Title: COA5 – Cytochrome c oxidase assembly factor 5, Homo sapiens

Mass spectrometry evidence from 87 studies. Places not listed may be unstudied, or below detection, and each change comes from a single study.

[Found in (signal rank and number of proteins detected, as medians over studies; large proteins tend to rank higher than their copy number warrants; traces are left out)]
telencephalic organoids  #620 of 5900 (1 study)
neurons  #1300 of 5800 (1 study)
double-positive cells  #1500 of 5800 (1 study)
neural progenitor cells  #1600 of 5700 (1 study)
SF188 cells  #1400 of 2800 (1 study)
intestine  #1500 of 2200 (1 study)
leukemic stem/progenitor cells  #3100 of 7800 (1 study)
iPSC-derived cardiomyocytes  #3800 of 11000 (1 study)
hippocampus  #2400 of 4100 (1 study)
left ventricle  #3100 of 6200 (3 studies, 2200 to 3500)
skeletal muscle  #2400 of 3700 (2 studies, 1800 to 3000)
valve interstitial cells  #3500 of 7600 (1 study)
jejunal mucosa  #3300 of 6400 (1 study)
right atrium  #3000 of 5300 (1 study)
kidney cortex  #2900 of 4600 (2 studies, 2000 to 3800)
left atrium  #3200 of 5300 (1 study)
HEK293T cells  #3500 of 6400 (7 studies, 1700 to 4700)
K029A cells  #3600 of 6600 (1 study)
2-cell embryo  #3500 of 6100 (1 study)
hepatocytes  #3000 of 4500 (1 study)
embryonic stem cells  #3900 of 7200 (1 study)
interventricular septum  #3400 of 5400 (1 study)
ovarian tumor  #4100 of 7700 (2 studies, 3500 to 4600)
mobilized peripheral blood CD34+ cells  #4300 of 8300 (1 study)
colorectal tumor  #4800 of 10000 (1 study)
kidney tubulointerstitium  #4000 of 6800 (1 study)
jejunal enterocytes  #3800 of 6200 (1 study)
cerebral cortex  #3700 of 5600 (1 study)
K562 cells  #4100 of 6500 (2 studies, 3300 to 5000)
HAP1 cells  #4300 of 7100 (1 study)
LNCaP cells  #4800 of 8800 (1 study)
iPSC-derived neural cells  #4700 of 8300 (1 study)
NCI-H1975 cells  #4800 of 7900 (1 study)
liver  #4700 of 7500 (2 studies, 4400 to 5100)
SH-SY5Y cells  #5000 of 8400 (3 studies, 4400 to 5200)
MCF7 cells  #4900 of 7800 (1 study)
DAOY cells  #4600 of 7000 (1 study)
pancreatic tumor  #5000 of 8200 (2 studies, 4700 to 5400)
iPSC-derived macrophages  #5300 of 9100 (1 study)
PC-3 cells  #5300 of 9000 (1 study)
gastric cancer cell lines  #4800 of 7500 (1 study)
EBC-1 cells  #4800 of 7100 (1 study)
NCI-H2030 cells  #5200 of 7900 (1 study)
head and neck squamous cell carcinoma tumor  #5600 of 9200 (1 study)
HEK293 cells  #5200 of 7700 (3 studies, 4000 to 5500)
SK-MEL-2 cells  #5500 of 8000 (1 study)
MDA-MB-468 cells  #6800 of 11000 (1 study)

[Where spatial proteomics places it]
mitochondrion  Flp-In 293 cells, MRC-5 cells, fibroblasts, A549 cells
nucleosol  HCC827 cells, MCF7 cells, NCI-H322 cells

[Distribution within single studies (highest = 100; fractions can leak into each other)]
LCC2 cells 100, MCF7 cells 70, HCC1937 cells 46, HCC1954 cells 44, down to SK-BR-3 cells 31
KARPAS-45 cells 100, MOLT-17 cells 98, A3 cells 93, TALL-104 cells 90, down to NALL-1 cells 31

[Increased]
human ASC/TERT1 adipose-derived mesenchymal stem cells carrying an empty vector | osteogenic induction for 14 days vs growth medium (day 0), mock control cells | 2.7× (n=3)
human ASC/TERT1 adipose-derived mesenchymal stem cells carrying a control shRNA vector | osteogenic induction for 14 days vs growth medium (day 0), control shRNA cells | 2.1× (n=3)
cultured human cells | STM METTL3 inhibitor vs DMSO | 2.1× (n=4)
human GSC456 glioblastoma stem cells | YRDC knockdown vs control knockdown, both in high threonine medium | 2× (n=4)
human HEK293T cells | chronic heat stress 39 °C for 1 day vs 37 °C, wild type | 2.2× (n=3)
human HEK293T cells | chronic heat stress 39 °C for 4 days vs 37 °C, wild type | 2.2× (n=3)
human HEK293T cells | abasic-modified miR-34a vs negative control siRNA | 1.6× (n=5)
human HEK293T cells | cysteine-free vs cysteine-containing medium, non-targeting siRNA | 1.6× (n=3)
human HEK293T cells | cysteine-free vs cysteine-containing medium, LRRC58 siRNA | 1.8× (n=3)
human HFFF-TERT fibroblasts | MG132 (from 2 h after infection) vs no MG132, in vaccinia virus infection at 12 h | 1.5× (n=3)
human HMC3 microglial cells | Torin2 (24 h) vs DMSO | 2.5× (n=3)
human induced pluripotent stem cells 201B7 vs human dermal fibroblasts HDF1388 in culture | iPSC 201B7 vs parental dermal fibroblasts | 1.5× (n=3)
human induced pluripotent stem cells differentiated into keratinocytes in culture | passage 0 vs day 17 of differentiation | 4.9× (n=5)
human Ff-I01 iPSCs differentiated into hepatocyte-like cells in 2D culture | day 7 of differentiation vs day 0 iPSCs | 1.8× (n=3)
human Ff-I01 iPSCs differentiated into hepatocyte-like cells in 2D culture | day 11 of differentiation vs day 0 iPSCs | 2.2× (n=3)
human Ff-I01 iPSCs differentiated into hepatocyte-like cells in 2D culture | day 13 of differentiation vs day 0 iPSCs | 2.5× (n=3)
human Ff-I01 iPSCs differentiated into hepatocyte-like cells in 2D culture | day 17 of differentiation vs day 0 iPSCs | 4× (n=2)
human K029A melanoma cells | chronic BRAF-inhibitor resistant vs parental, both DMSO-treated | 1.7× (n=3)
human MCF7 breast cancer cells | STARD7 shRNA knockdown vs control shRNA | 1.7× (n=3)
human MCF7 breast cancer cells | tamoxifen-resistant (TAMR) cells with 4-hydroxytamoxifen vs parental cells in normal medium | 1.7× (n=3)
human NB1 neuroblastoma cells | ALKAL2 with lorlatinib vs ALKAL2 alone, 24 h | 1.4× (n=2)
human PaTu-8988T pancreatic cancer cells | 5 uM brequinar (24 h) vs DMSO | 1.3× (n=3)
in vitro differentiated human SGBS adipocytes | 10 µM TCBPS vs DMSO (8 days) | 1.6× (n=4)
intact dorsal forebrain-enriched telencephalic organoids grown from human H9 embryonic stem cells | day 60 vs day 40 | 1.4× (n=3)
human naive pluripotent stem cells differentiated in 2D culture toward trophectoderm | 2% DMSO vs N2B27 medium without DMSO | 2.6×

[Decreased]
human A375 melanoma cells | riboflavin-deficient vs 1 µM riboflavin medium, 144 h | quantified only in riboflavin 144 h (n=5)
differentiated polarized monolayers of human ARPE-19 cells | LPS (24 h) vs untreated | 1.4× (n=3)
human HEK293 cells | BI03058451 (1 µM, 24 h) vs DMSO | 1.9× (n=3)
human HEK293 cells | cycloheximide (100 µg/ml, 24 h) vs DMSO | 2.1× (n=3)
human HEK293 cells | CC-885 (1 µM, 24 h) vs DMSO | 1.9× (n=3)
human HEK293 wild-type cells | hypoxia (1% O2, 1 week) vs normoxia (21% O2) | 1.5× (n=3)
human HEK293T cells | chronic heat stress 39 °C for 1 day vs 37 °C, Hsp90α knockout | 1.6× (n=3)
human HEK293T cells | chronic heat stress 39 °C for 1 day vs 37 °C, Hsp90β knockout | 1.8× (n=3)
human HEK293T cells | chronic heat stress 39 °C for 4 days vs 37 °C, Hsp90β knockout | 1.5× (n=3)
human HEK293T cells | 10-fold excess cysteine vs complete medium (24 h) | 1.6× (n=4)
human HEK293T cells | MG132 vs DMSO in complete medium | 2.8× (n=4)
human HEK293T cells | MLN4924 vs DMSO in complete medium | 1.8× (n=4)
human HEK293T cells | MG132 vs DMSO in cysteine-free medium | 3.6× (n=4)
human HFFF-TERT fibroblasts | vaccinia virus 12 h vs 18 h mock | 1.7× (n=3)
human HFFF-TERT fibroblasts | vaccinia virus 18 h vs 18 h mock | 2.2× (n=3)
human HT-1080 fibrosarcoma cells | elesclomol with CuCl2 vs vehicle (DMSO) | 2.1× (n=3)
human iPSC-derived (KOLF2.1J) neurons differentiated for 21 days | H1N1 (MOI 5, 48 h) vs mock infection | 2.3× (n=3)
human iPSC-derived (KOLF2.1J) neurons differentiated for 21 days | H1N1 (MOI 5, 5 days) vs mock infection | 2.7× (n=3)
human K029A melanoma cells | pitavastatin plus GGPP vs pitavastatin alone, in BRAF-inhibitor resistant cells | 2.4× (n=3)
human K562 cells | 10-fold excess cysteine vs complete medium (24 h) | 1.6× (n=4)
human LNCaP cells | compound T (48 h) vs DMSO | quantified only in LNCaP DMSO (n=3)
human MCF-7 breast cancer cells | Melbourne Medium vs conventional DMEM, both in 2D culture | 2.1× (n=4)
human MM.1S multiple myeloma cells | E14 (1 µM, 18 h) vs DMSO | 3× (n=4)
human PaTu-8902 pancreatic cancer cells | 5 uM brequinar (7 days) vs DMSO | 1.4× (n=3)
human PC3 cells | compound T (48 h) vs DMSO | quantified only in PC3 DMSO (n=3)
human ReNcell neural stem cells differentiated into neurons | day 8 vs day 0 of neuronal induction, 2D culture | 1.6× (n=2)
human ReNcell neural stem cells differentiated into neurons | day 18 vs day 0 of neuronal induction, 2D culture | 1.7× (n=2)
human ReNcell neural stem cells differentiated into neurons | day 3 vs day 0 of neuronal induction, 3D culture | 1.6× (n=2)
human ReNcell neural stem cells differentiated into neurons | day 8 vs day 0 of neuronal induction, 3D culture | 2.8× (n=2)
human ReNcell neural stem cells differentiated into neurons | day 18 vs day 0 of neuronal induction, 3D culture | 3.5× (n=2)
in vitro differentiated human SGBS adipocytes | 10 µM TBBPA vs DMSO (8 days) | 2.3× (n=4)
in vitro differentiated human SGBS adipocytes | 10 µM TCBPA vs DMSO (8 days) | 1.6× (n=4)
human SW1222 colorectal cancer cells | acidic pH 6.4 vs pH 7.4, both in hypoxia | 3.4× (n=3)
human U2OS cells | Bardoxolone vs DMSO | 1.6× (n=4)

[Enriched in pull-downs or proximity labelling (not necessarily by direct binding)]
anti-FLAG pull-downs from human HEK293 cells | COX4-FLAG pull-down vs untagged control | 3.2× (n=3)
anti-FLAG pull-downs from human HEK293T cells | MCU-Flag pull-down vs control pull-down | quantified only in MCU-Flag (n=2)

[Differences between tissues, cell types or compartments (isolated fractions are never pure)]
Homo sapiens CD4+ T cells | nucleus vs cytosol, resting cells | 4.1× higher (n=3)
Homo sapiens CD4+ T cells | membrane/organelle fraction vs cytosol, resting cells | 3.1× higher (n=3)
Homo sapiens | hSYN1::dTomato+ neurons vs SOX2::EGFP+ progenitors at day 60 | 1.8× higher (n=3)